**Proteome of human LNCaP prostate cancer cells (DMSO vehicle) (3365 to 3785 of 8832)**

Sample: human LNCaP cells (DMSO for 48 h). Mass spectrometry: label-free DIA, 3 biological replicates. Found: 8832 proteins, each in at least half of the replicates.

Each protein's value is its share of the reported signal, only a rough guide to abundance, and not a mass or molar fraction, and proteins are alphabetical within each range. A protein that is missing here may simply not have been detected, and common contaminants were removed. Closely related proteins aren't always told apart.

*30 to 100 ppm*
gene,name
AATF,Protein AATF
ABCB7,"Iron-sulfur clusters transporter ABCB7, mitochondrial"
ABHD4,(Lyso)-N-acylphosphatidylethanolamine lipase
ABI1,Abl interactor 1
ABRACL,Costars family protein ABRACL
ADAM15,Disintegrin and metalloproteinase domain-containing protein 15
ADIPOR1,Adiponectin receptor protein 1
ADO,2-aminoethanethiol dioxygenase
ADPGK,ADP-dependent glucokinase
AGRN,Agrin
AKAP8,A-kinase anchor protein 8
AKT1,RAC-alpha serine/threonine-protein kinase
ALG1,Chitobiosyldiphosphodolichol beta-mannosyltransferase
AMFR,E3 ubiquitin-protein ligase AMFR
ANAPC1,Anaphase-promoting complex subunit 1
ANKFY1,Rabankyrin-5
ANKHD1,Ankyrin repeat and KH domain-containing protein 1
AP1S3,AP-1 complex subunit sigma-3
APOOL,MICOS complex subunit MIC27
ARFGAP2,ADP-ribosylation factor GTPase-activating protein 2
ARFIP2,Arfaptin-2
ARHGAP6,Rho GTPase-activating protein 6
ARID1A,AT-rich interactive domain-containing protein 1A
ARID2,AT-rich interactive domain-containing protein 2
ARIH1,E3 ubiquitin-protein ligase ARIH1
ARPIN,Arpin
ASB6,Ankyrin repeat and SOCS box protein 6
ASL,Argininosuccinate lyase
ATAD2,ATPase family AAA domain-containing protein 2
ATG4B,Cysteine protease ATG4B
AVEN,Cell death regulator Aven
BAG3,BAG family molecular chaperone regulator 3
BAG5,BAG family molecular chaperone regulator 5
BCAM,Basal cell adhesion molecule
BCL2L1,Bcl-2-like protein 1
BRAP,BRCA1-associated protein
BRCC3,Lys-63-specific deubiquitinase BRCC36
BRD2,Bromodomain-containing protein 2
BSCL2,Seipin
BTD,Biotinidase
C17orf75,Protein Njmu-R1
C1orf122,Uncharacterized protein C1orf122
C2CD2L,Phospholipid transfer protein C2CD2L
CAMSAP3,Calmodulin-regulated spectrin-associated protein 3
CAPN7,Calpain-7
CASK,Peripheral plasma membrane protein CASK
CASP8,Caspase-8
CBL,E3 ubiquitin-protein ligase CBL
CBR3,Carbonyl reductase [NADPH] 3
CCDC25,Coiled-coil domain-containing protein 25
CCM2,Cerebral cavernous malformations 2 protein
CD151,CD151 antigen
CD63,CD63 antigen
CDC42BPA,Serine/threonine-protein kinase MRCK alpha
CENPB,Major centromere autoantigen B
CGGBP1,CGG triplet repeat-binding protein 1
CHCHD1,Small ribosomal subunit protein mS37
CHD2,Chromodomain-helicase-DNA-binding protein 2
CIB1,Calcium and integrin-binding protein 1
CIP2A,Protein CIP2A
CISD1,CDGSH iron-sulfur domain-containing protein 1
CLGN,Calmegin
CLIP1,CAP-Gly domain-containing linker protein 1
CLYBL,"Citramalyl-CoA lyase, mitochondrial"
CMIP,C-Maf-inducing protein
CNOT2,CCR4-NOT transcription complex subunit 2
COA3,"Cytochrome c oxidase assembly factor 3 homolog, mitochondrial"
COMMD10,COMM domain-containing protein 10
COMMD5,COMM domain-containing protein 5
COMMD7,COMM domain-containing protein 7
COQ5,"2-methoxy-6-polyprenyl-1,4-benzoquinol methylase, mitochondrial"
COX6A1,"Cytochrome c oxidase subunit 6A1, mitochondrial"
CRTAP,Cartilage-associated protein
CTBS,Di-N-acetylchitobiase
CUX1,Homeobox protein cut-like 1
DBR1,Lariat debranching enzyme
DCP1A,mRNA-decapping enzyme 1A
DCTN5,Dynactin subunit 5
DDAH2,Putative hydrolase DDAH2
DENND1B,DENN domain-containing protein 1B
DGCR8,Microprocessor complex subunit DGCR8
DGKE,Diacylglycerol kinase epsilon
DHRS11,Dehydrogenase/reductase SDR family member 11
DHX38,Pre-mRNA-splicing factor ATP-dependent RNA helicase PRP16
DIAPH3,Protein diaphanous homolog 3
DIS3,Exosome complex exonuclease RRP44
DMXL1,DmX-like protein 1
DNAJC19,Mitochondrial import inner membrane translocase subunit TIM14
DNAJC30,"DnaJ homolog subfamily C member 30, mitochondrial"
DOP1B,Protein DOP1B
DPH1,2-(3-amino-3-carboxypropyl)histidine synthase subunit 1
DPM3,Dolichol-phosphate mannosyltransferase subunit 3
DPYSL5,Dihydropyrimidinase-related protein 5
DYNLT3,Dynein light chain Tctex-type 3
EBNA1BP2,Probable rRNA-processing protein EBP2
EDEM3,ER degradation-enhancing alpha-mannosidase-like protein 3
EEA1,Early endosome antigen 1
EEPD1,Endonuclease/exonuclease/phosphatase family domain-containing protein 1
EFHD2,EF-hand domain-containing protein D2
EIF2B2,Translation initiation factor eIF2B subunit beta
EIF4A2,Eukaryotic initiation factor 4A-II
ELMO3,Engulfment and cell motility protein 3
EMC8,ER membrane protein complex subunit 8
ERLEC1,Endoplasmic reticulum lectin 1
EXD2,Exonuclease 3'-5' domain-containing protein 2
EXOC1,Exocyst complex component 1
EXOC6B,Exocyst complex component 6B
EXOC7,Exocyst complex component 7
FAM50A,Protein FAM50A
FAM83H,Protein FAM83H
FAM91A1,Protein FAM91A1
FBXO3,F-box only protein 3
FHOD1,FH1/FH2 domain-containing protein 1
FNDC3A,Fibronectin type-III domain-containing protein 3A
FOXRED2,FAD-dependent oxidoreductase domain-containing protein 2
FRYL,Protein furry homolog-like
GABPA,GA-binding protein alpha chain
GALNT1,Polypeptide N-acetylgalactosaminyltransferase 1
GALT,Galactose-1-phosphate uridylyltransferase
GATC,"Glutamyl-tRNA(Gln) amidotransferase subunit C, mitochondrial"
GCC2,GRIP and coiled-coil domain-containing protein 2
GCFC2,Intron Large complex component GCFC2
GEMIN8,Gem-associated protein 8
GHITM,Growth hormone-inducible transmembrane protein
GLYATL1,Glycine N-acyltransferase-like protein 1
GM2A,Ganglioside GM2 activator
GOLGB1,Golgin subfamily B member 1
GOLM1,Golgi membrane protein 1
GON7,EKC/KEOPS complex subunit GON7
GOSR1,Golgi SNAP receptor complex member 1
GPAM,"Glycerol-3-phosphate acyltransferase 1, mitochondrial"
GPATCH11,G patch domain-containing protein 11
GPKOW,G-patch domain and KOW motifs-containing protein
GRAMD1A,Protein Aster-A
GRHL2,Grainyhead-like protein 2 homolog
GRPEL2,"GrpE protein homolog 2, mitochondrial"
GSE1,Genetic suppressor element 1
GTF2B,Transcription initiation factor IIB
GTF3C3,General transcription factor 3C polypeptide 3
GTPBP2,GTP-binding protein 2
GUSB,Beta-glucuronidase
GXYLT1,Glucoside xylosyltransferase 1
HAUS6,HAUS augmin-like complex subunit 6
HCCS,Holocytochrome c-type synthase
HDAC3,Histone deacetylase 3
HDHD3,Haloacid dehalogenase-like hydrolase domain-containing protein 3
HELZ,Probable helicase with zinc finger domain
HOOK2,Protein Hook homolog 2
HSD17B11,Estradiol 17-beta-dehydrogenase 11
HSPA13,Heat shock 70 kDa protein 13
IFRD2,Interferon-related developmental regulator 2
IMPDH1,Inosine-5'-monophosphate dehydrogenase 1
INTS1,Integrator complex subunit 1
INTS13,Integrator complex subunit 13
INTS6,Integrator complex subunit 6
ISCA1,"Iron-sulfur cluster assembly 1 homolog, mitochondrial"
ISCU,Iron-sulfur cluster assembly enzyme ISCU
ITGA2,Integrin alpha-2
ITGA5,Integrin alpha-5
ITGB5,Integrin beta-5
ITSN2,Intersectin-2
KAT7,Histone acetyltransferase KAT7
KDSR,3-ketodihydrosphingosine reductase
KIAA2013,Uncharacterized protein KIAA2013
KIF2C,Kinesin-like protein KIF2C
KIF4A,Chromosome-associated kinesin KIF4A
KNSTRN,Small kinetochore-associated protein
KTI12,Protein KTI12 homolog
LANCL2,LanC-like protein 2
LCLAT1,Lysocardiolipin acyltransferase 1
LCMT2,tRNA wybutosine-synthesizing protein 4
LGALS8,Galectin-8
LNPK,Endoplasmic reticulum junction formation protein lunapark
LPGAT1,Acyl-CoA:lysophosphatidylglycerol acyltransferase 1
LRRC41,Leucine-rich repeat-containing protein 41
LRWD1,Leucine-rich repeat and WD repeat-containing protein 1
LYPLA2,Acyl-protein thioesterase 2
MAGED2,Melanoma-associated antigen D2
MAPKAPK3,MAP kinase-activated protein kinase 3
MARCKSL1,MARCKS-related protein
MBD1,Methyl-CpG-binding domain protein 1
MBD3,Methyl-CpG-binding domain protein 3
MCM3AP,Germinal-center associated nuclear protein
MCU,"Calcium uniporter protein, mitochondrial"
MED24,Mediator of RNA polymerase II transcription subunit 24
MED25,Mediator of RNA polymerase II transcription subunit 25
MED30,Mediator of RNA polymerase II transcription subunit 30
Mgu,Uroporphyrinogen-III synthase
MICU2,"Calcium uptake protein 2, mitochondrial"
MINDY3,Ubiquitin carboxyl-terminal hydrolase MINDY-3
MIOS,GATOR2 complex protein MIOS
MMAA,"Methylmalonic aciduria type A protein, mitochondrial"
MMGT1,ER membrane protein complex subunit 5
MMP15,Matrix metalloproteinase-15
MMTAG2,Multiple myeloma tumor-associated protein 2
MOB4,MOB-like protein phocein
MORF4L1,Mortality factor 4-like protein 1
MRFAP1,MORF4 family-associated protein 1
MRGBP,MRG/MORF4L-binding protein
MRPL32,Large ribosomal subunit protein bL32m
MRPS24,Small ribosomal subunit protein uS3m
MSRB2,"Methionine-R-sulfoxide reductase B2, mitochondrial"
MSTO1,Protein misato homolog 1
MTA3,Metastasis-associated protein MTA3
MTCH1,Mitochondrial carrier homolog 1
MTCL2,Microtubule cross-linking factor 2
MTFR1L,Mitochondrial fission regulator 1-like
MTIF2,"Translation initiation factor IF-2, mitochondrial"
MVB12A,Multivesicular body subunit 12A
MVD,Diphosphomevalonate decarboxylase
MYO19,Unconventional myosin-XIX
NAPG,Gamma-soluble NSF attachment protein
NBAS,NBAS subunit of NRZ tethering complex
NCAPG2,Condensin-2 complex subunit G2
NCBP2AS2,Protein NCBP2AS2
NDOR1,NADPH-dependent diflavin oxidoreductase 1
NDRG1,Protein NDRG1
NDUFAF7,"Protein arginine methyltransferase NDUFAF7, mitochondrial"
NDUFB5,"NADH dehydrogenase [ubiquinone] 1 beta subcomplex subunit 5, mitochondrial"
NECTIN1,Nectin-1
NEIL2,Endonuclease 8-like 2
NENF,Neudesin
NEO1,Neogenin
NFATC2IP,NFATC2-interacting protein
NFXL1,NF-X1-type zinc finger protein NFXL1
NFYC,Nuclear transcription factor Y subunit gamma
NIPBL,Nipped-B-like protein
NKRF,NF-kappa-B-repressing factor
NOP14,Nucleolar protein 14
NPRL3,GATOR1 complex protein NPRL3
NR2C2AP,Nuclear receptor 2C2-associated protein
NT5C3B,7-methylguanosine phosphate-specific 5'-nucleotidase
NUBPL,Iron-sulfur cluster transfer protein NUBPL
NUDT1,Oxidized purine nucleoside triphosphate hydrolase
NUDT3,Diphosphoinositol polyphosphate phosphohydrolase 1
NUFIP2,FMR1-interacting protein NUFIP2
NUSAP1,Nucleolar and spindle-associated protein 1
OCRL,Inositol polyphosphate 5-phosphatase OCRL
OGFOD1,Prolyl 3-hydroxylase OGFOD1
OPLAH,5-oxoprolinase
ORC2,Origin recognition complex subunit 2
OSBPL1A,Oxysterol-binding protein-related protein 1
OSTC,Oligosaccharyltransferase complex subunit OSTC
OTUD6B,Deubiquitinase OTUD6B
PACSIN3,Protein kinase C and casein kinase substrate in neurons protein 3
PARP9,Protein mono-ADP-ribosyltransferase PARP9
PAXBP1,PAX3- and PAX7-binding protein 1
PCBD2,Pterin-4-alpha-carbinolamine dehydratase 2
PCID2,PCI domain-containing protein 2
PDCD2,Programmed cell death protein 2
PDRG1,p53 and DNA damage-regulated protein 1
PEX11B,Peroxisomal membrane protein 11B
PHF10,PHD finger protein 10
PHF6,PHD finger protein 6
PIGG,"GPI ethanolamine phosphate transferase 2, catalytic subunit"
PIP4P1,"Type 1 phosphatidylinositol 4,5-bisphosphate 4-phosphatase"
PLPBP,Pyridoxal phosphate homeostasis protein
PLXNB2,Plexin-B2
PNKD,Probable thioesterase PNKD
POGLUT1,Protein O-glucosyltransferase 1
POLR1E,DNA-directed RNA polymerase I subunit RPA49
POLR2H,"DNA-directed RNA polymerases I, II, and III subunit RPABC3"
POLR2I,DNA-directed RNA polymerase II subunit RPB9
POLR2L,"DNA-directed RNA polymerases I, II, and III subunit RPABC5"
POLRMT,"DNA-directed RNA polymerase, mitochondrial"
POM121C,Nuclear envelope pore membrane protein POM 121C
PPFIA1,Liprin-alpha-1
PPHLN1,Periphilin-1
PPP1R8,Nuclear inhibitor of protein phosphatase 1
PPP2R5A,Serine/threonine-protein phosphatase 2A 56 kDa regulatory subunit alpha isoform
PPP5C,Serine/threonine-protein phosphatase 5
PRAME,Melanoma antigen preferentially expressed in tumors
PRELID1,"PRELI domain-containing protein 1, mitochondrial"
PRXL2B,Prostamide/prostaglandin F synthase
PTER,N-acetyltaurine hydrolase
PTMS,Parathymosin
PTPN23,Tyrosine-protein phosphatase non-receptor type 23
PURB,Transcriptional regulator protein Pur-beta
PXN,Paxillin
PYGO2,Pygopus homolog 2
RAF1,RAF proto-oncogene serine/threonine-protein kinase
RASA1,Ras GTPase-activating protein 1
RB1,Retinoblastoma-associated protein
RBBP6,E3 ubiquitin-protein ligase RBBP6
RBM19,Probable RNA-binding protein 19
RBM38,RNA-binding protein 38
RBM5,RNA-binding protein 5
RCC1L,RCC1-like G exchanging factor-like protein
REXO4,RNA exonuclease 4
RIF1,Telomere-associated protein RIF1
RMC1,Regulator of MON1-CCZ1 complex
RMND1,Required for meiotic nuclear division protein 1 homolog
RNF20,E3 ubiquitin-protein ligase BRE1A
RNF40,E3 ubiquitin-protein ligase BRE1B
RPAP1,RNA polymerase II-associated protein 1
RPL26L1,Ribosomal protein uL24-like
RPP38,Ribonuclease P protein subunit p38
RPS19BP1,Active regulator of SIRT1
RPS6KA5,Ribosomal protein S6 kinase alpha-5
RRP8,Ribosomal RNA-processing protein 8
SAT2,Thialysine N-epsilon-acetyltransferase
SCML2,Sex comb on midleg-like protein 2
SDC1,Syndecan-1
SEC11A,Signal peptidase complex catalytic subunit SEC11A
SEC11C,Signal peptidase complex catalytic subunit SEC11C
SEPTIN5,Septin-5
SEPTIN8,Septin-8
SFT2D3,Vesicle transport protein SFT2C
SH3BGRL,Adapter SH3BGRL
SIDT2,SID1 transmembrane family member 2
SIGMAR1,Sigma non-opioid intracellular receptor 1
SLC16A1,Monocarboxylate transporter 1
SLC25A15,Mitochondrial ornithine transporter 1
SLC25A17,Peroxisomal membrane protein PMP34
SLC25A36,Solute carrier family 25 member 36
SLC27A1,Long-chain fatty acid transport protein 1
SLC29A1,Equilibrative nucleoside transporter 1
SLC30A1,Proton-coupled zinc antiporter SLC30A1
SLC30A7,Zinc transporter 7
SLC4A2,Anion exchange protein 2
SLFN5,Schlafen family member 5
SMARCC1,SWI/SNF complex subunit SMARCC1
SNX12,Sorting nexin-12
SNX6,Sorting nexin-6
SPATA20,Spermatogenesis-associated protein 20
SPINT2,Kunitz-type protease inhibitor 2
SPTY2D1,Protein SPT2 homolog
SRA1,Steroid receptor RNA activator 1
SRPK2,SRSF protein kinase 2
SRSF2,Serine/arginine-rich splicing factor 2
SSNA1,Microtubule nucleation factor SSNA1
STEEP1,STING ER exit protein
STRN3,Striatin-3
STX18,Syntaxin-18
SUN2,SUN domain-containing protein 2
SYNJ2BP,Synaptojanin-2-binding protein
TAF6L,TAF6-like RNA polymerase II p300/CBP-associated factor-associated factor 65 kDa subunit 6L
TAF7,Transcription initiation factor TFIID subunit 7
TAOK3,Serine/threonine-protein kinase TAO3
TBC1D24,TBC1 domain family member 24
TBC1D4,TBC1 domain family member 4
TBK1,Serine/threonine-protein kinase TBK1
TCAF1,TRPM8 channel-associated factor 1
TIMELESS,Protein timeless homolog
TK2,"Thymidine kinase 2, mitochondrial"
TLE5,TLE family member 5
TM9SF1,Transmembrane 9 superfamily member 1
TMA16,Translation machinery-associated protein 16
TMC4,Voltage-gated chloride channel TMC4
TMEM126B,"Complex I assembly factor TMEM126B, mitochondrial"
TMEM147,BOS complex subunit TMEM147
TMEM223,Transmembrane protein 223
TMEM68,DGAT1/2-independent enzyme synthesizing storage lipids
TNFRSF10B,Tumor necrosis factor receptor superfamily member 10B
TOMM7,Mitochondrial import receptor subunit TOM7 homolog
TRAPPC1,Trafficking protein particle complex subunit 1
TRAPPC9,Trafficking protein particle complex subunit 9
TRIM33,E3 ubiquitin-protein ligase TRIM33
TRIM4,E3 ubiquitin-protein ligase TRIM4
TRIM56,E3 ubiquitin-protein ligase TRIM56
TRMT2A,tRNA (uracil-5-)-methyltransferase homolog A
TRMT6,tRNA (adenine(58)-N(1))-methyltransferase non-catalytic subunit TRM6
TTC27,Tetratricopeptide repeat protein 27
TTK,Dual specificity protein kinase TTK
TUT1,Speckle targeted PIP5K1A-regulated poly(A) polymerase
TXLNG,Gamma-taxilin
TXNL4A,Thioredoxin-like protein 4A
TYMP,Thymidine phosphorylase
UBE2A,Ubiquitin-conjugating enzyme E2 A
UBE2G1,Ubiquitin-conjugating enzyme E2 G1
UBE2S,Ubiquitin-conjugating enzyme E2 S
UBE4B,Ubiquitin conjugation factor E4 B
UBL5,Ubiquitin-like protein 5
UBR1,E3 ubiquitin-protein ligase UBR1
UBXN7,UBX domain-containing protein 7
UEVLD,Ubiquitin-conjugating enzyme E2 variant 3
UNC93B1,Protein unc-93 homolog B1
USF2,Upstream stimulatory factor 2
USP16,Ubiquitin carboxyl-terminal hydrolase 16
USP4,Ubiquitin carboxyl-terminal hydrolase 4
USP40,Ubiquitin carboxyl-terminal hydrolase 40
USP8,Ubiquitin carboxyl-terminal hydrolase 8
USP9Y,Ubiquitin carboxyl-terminal hydrolase 9Y
UTP25,U3 small nucleolar RNA-associated protein 25 homolog
UVSSA,UV-stimulated scaffold protein A
VCPIP1,Deubiquitinating protein VCPIP1
VPS16,Vacuolar protein sorting-associated protein 16 homolog
VPS26B,Vacuolar protein sorting-associated protein 26B
VPS26C,Vacuolar protein sorting-associated protein 26C
VPS33A,Vacuolar protein sorting-associated protein 33A
VPS37C,Vacuolar protein sorting-associated protein 37C
VPS39,Vam6/Vps39-like protein
VPS50,Syndetin
VTI1B,Vesicle transport through interaction with t-SNAREs homolog 1B
VWA8,von Willebrand factor A domain-containing protein 8
WASHC2A,WASH complex subunit 2A
WDR33,pre-mRNA 3' end processing protein WDR33
WDR4,tRNA (guanine-N(7)-)-methyltransferase non-catalytic subunit WDR4
WDR44,WD repeat-containing protein 44
WDR46,WD repeat-containing protein 46
WDR48,WD repeat-containing protein 48
WDR59,GATOR2 complex protein WDR59
WDR7,WD repeat-containing protein 7
WDR82,WD repeat-containing protein 82
WIPI2,WD repeat domain phosphoinositide-interacting protein 2
WWP2,NEDD4-like E3 ubiquitin-protein ligase WWP2
XPO4,Exportin-4
YEATS2,YEATS domain-containing protein 2
YEATS4,YEATS domain-containing protein 4
YME1L1,ATP-dependent zinc metalloprotease YME1L1
YTHDC1,YTH domain-containing protein 1
YTHDF1,YTH domain-containing family protein 1
YTHDF3,YTH domain-containing family protein 3
ZC3H4,Zinc finger CCCH domain-containing protein 4
ZCRB1,Zinc finger CCHC-type and RNA-binding motif-containing protein 1
ZDHHC13,Palmitoyltransferase ZDHHC13
ZKSCAN1,Zinc finger protein with KRAB and SCAN domains 1
ZNF280D,Zinc finger protein 280D
ZNF598,E3 ubiquitin-protein ligase ZNF598
ZNF638,Zinc finger protein 638
ZNHIT2,Zinc finger HIT domain-containing protein 2